## GON-4-like protein (Gon4l) in Mus musculus

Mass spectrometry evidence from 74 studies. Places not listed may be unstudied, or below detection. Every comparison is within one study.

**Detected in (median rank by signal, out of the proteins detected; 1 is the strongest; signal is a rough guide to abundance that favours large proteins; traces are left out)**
• IMG microglial cells	#260 of 8100 (1 study)
• calvaria	#810 of 4600 (1 study)
• forearm bone	#2400 of 6400 (1 study)
• pelvis	#2400 of 6100 (1 study)
• E0771 cells	#2500 of 6000 (1 study)
• spinal cord stem cell cultures	#2300 of 4900 (1 study)
• cortical GFP-negative cells	#2400 of 4700 (1 study)
• mIMCD3 cells	#2700 of 5500 (1 study)
• embryonic stem cells	#2900 of 5700 (13 studies, middle half 2500 to 3500)
• cardiac outflow tract	#3100 of 6200 (1 study)
• MutuDC cells	#3200 of 6400 (1 study)
• microglia	#3100 of 6000 (1 study)
• muscle stem cells	#3400 of 6900 (1 study)
• CGR8 cells	#3200 of 6000 (1 study)
• ML-1 cells	#3500 of 7000 (1 study)
• Th17 cells	#3400 of 6000 (1 study)
• activated B cells	#3900 of 7800 (2 studies, 3700 to 4200)
• blood progenitor cells	#4100 of 8300 (1 study)
• CD8+ T cells	#3800 of 6700 (5 studies, 3500 to 4400)
• round spermatids	#3700 of 6100 (2 studies, 3200 to 4100)
• Th2 cells	#4000 of 7200 (2 studies, 3300 to 4700)
• embryo head	#4100 of 7400 (1 study)
• B cells	#4000 of 7000 (2 studies, 3600 to 4300)
• retina	#4200 of 7500 (2 studies, 4100 to 4200)
• CD4+ T cells	#4200 of 7200 (4 studies, 3900 to 4800)
• Ba/F3 cells	#3700 of 5700 (1 study)
• spermatocytes	#4100 of 7000 (1 study)
• hippocampus	#4300 of 7600 (2 studies, 3000 to 5600)
• anterior presomitic mesoderm	#4300 of 7500 (1 study)
• spermatogonia	#4300 of 7300 (1 study)
• bone marrow-derived macrophages	#4500 of 8000 (2 studies, 3700 to 5300)
• somites	#4500 of 7500 (1 study)
• lung adenocarcinoma cells	#3900 of 5500 (1 study)
• lymph node T cells	#4300 of 7000 (1 study)
• posterior presomitic mesoderm	#4500 of 7400 (1 study)
• pluripotent stem cells	#4500 of 7000 (1 study)
• embryonic fibroblasts	#4700 of 7700 (1 study)
• NIH-3T3 cells	#4600 of 6800 (1 study)
• spleen	#5300 of 8600 (2 studies, 4700 to 5900)
• Hepa 1-6 cells	#5100 of 7800 (1 study)
• MIN6 cells	#5700 of 8300 (1 study)
• colon	#6400 of 9400 (2 studies, 6000 to 6800)
• glomeruli	#6700 of 9700 (1 study)

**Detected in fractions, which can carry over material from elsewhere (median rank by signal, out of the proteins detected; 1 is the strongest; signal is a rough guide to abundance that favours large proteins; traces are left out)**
• embryonic stem cells, chromatin	#1200 of 7900 (1 study)
• bone marrow, cytoplasm	#1500 of 8000 (1 study)
• bone marrow, membranes	#2200 of 8900 (1 study)

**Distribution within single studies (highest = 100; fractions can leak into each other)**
• fractions of neural stem cells: nucleus 100, cytosol 28, whole 25

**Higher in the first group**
• primary B cells from mouse lymph nodes, activated in culture | LPS + IL-4 stimulation vs naive | 4.5x (n=3)
• primary B cells from mouse lymph nodes | activated vs naive | 1.6x (n=3)
• B cells purified from lymph nodes of adult C57BL/6 mice | anti-CD40 + IL-4 (40 h) vs naive | 2.2x (n=3)
• B cells purified from lymph nodes of adult C57BL/6 mice | anti-IgM + anti-CD40 (40 h) vs naive | 1.8x (n=3)
• B cells purified from lymph nodes of adult C57BL/6 mice | anti-IgM + anti-CD40 + IL-4 (40 h) vs naive | 2.2x (n=3)
• B cells purified from lymph nodes of adult C57BL/6 mice | anti-IgM + IL-4 (40 h) vs naive | 2.3x (n=3)
• primary hepatocytes isolated from mouse liver, cultured | Lrrc58 siRNA B vs scramble siRNA | 1.9x (n=5)
• allograft tumors of mouse melanoma cells grown in C57BL/6 mice | Ndufs4 knockout vs non-targeting control | 1.3x (n=4)

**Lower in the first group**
• primary B cells from mouse lymph nodes | MYCi361 vs untreated, both activated | 1.7x (n=3)
• subcellular fractions of mouse Ba/F3 cells expressing FLT3-ITD in the juxtamembrane domain | midostaurin (100 nM, 24 h) vs untreated | 1.7x (n=3)
• cultured primary mouse mast cells | IgE, IL-4 and IL-33 vs untreated | 1.6x (n=4)

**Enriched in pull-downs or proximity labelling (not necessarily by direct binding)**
• streptavidin pull-downs of nuclear lysates from mouse embryonic stem cells expressing BASU-tagged constructs | TAF3 reader-BASU pull-down vs nuclear BASU alone | 2.1x (n=4)
• streptavidin pull-downs of biotinylated proteins from nuclei of mouse embryonic stem cells | full-length ZFP57-TurboID pull-down vs TurboID alone | 3x (n=4)

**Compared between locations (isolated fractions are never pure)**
• mouse neural stem cells | nucleus vs whole cell input | 4x higher (n=4)
• mouse neural stem cells | nucleus vs cytosol | 3.7x higher (n=4)

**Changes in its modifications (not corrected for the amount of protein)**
• S1303 phosphorylation (Q9DB00): cultured hippocampal neurons from mouse embryos (DIV21) | high KCl (56 mM, 5 min) vs low KCl (5.6 mM, 5 min) | 2.3x higher (n=4)
• S1412 phosphorylation (Q9DB00): cortex of 4-6 week-old mice | TrkC D240A;D242A knock-in vs wild type | 1.4x lower (n=4)
• S347 phosphorylation (Q9DB00): mouse NMuMG mammary epithelial cells stably expressing the indicated construct | Fgfr2 lacking exon 18 overexpression vs GFP | quantified only in GFP control (n=4)
• S424 phosphorylation (Q9DB00): Erk1-knockout, Erk2-null mouse embryonic stem cells expressing analogue-sensitive Erk2 Q103A and inducible cRAF-ErT2 | 4OHT induction of cRAF-ErT2 (2 h) vs non-induced, both with DMSO | 2.8x higher (n=3)
• S424 phosphorylation (Q9DB00): Erk1-knockout, Erk2-null mouse embryonic stem cells expressing analogue-sensitive Erk2 Q103A and inducible cRAF-ErT2 | 1-NM-PP1 vs DMSO pretreatment, both with 4OHT induction | 1.5x lower (n=3)